# Caenorhabditis elegans N-acetyltransferase domain-containing protein (CELE_ZK228.4) [A5Z2W6]

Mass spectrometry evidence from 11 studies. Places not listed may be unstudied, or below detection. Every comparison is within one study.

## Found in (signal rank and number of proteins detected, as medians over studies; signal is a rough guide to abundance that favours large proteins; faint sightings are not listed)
- whole animal: rank 2700 of 5500 (2 studies, 2600 to 2700)
- whole organism: rank 2500 of 4500 (4 studies, 2400 to 3200)
- whole body: rank 3100 of 5100 (4 studies, 1300 to 3300)
- young adult: rank 3600 of 5400 (1 study)

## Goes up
- adult day 12 vs adult day 2, both control RNAi [whole adult Caenorhabditis elegans worms fed E. coli HT115]: 2.6-fold (n=5)

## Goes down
- tif-1A RNAi vs control RNAi at adult day 12 [whole adult Caenorhabditis elegans worms fed E. coli HT115]: 3.6-fold (n=5)
- ncl-1 RNAi vs control RNAi at adult day 2 [whole adult Caenorhabditis elegans worms fed E. coli HT115]: 1.6-fold (n=5)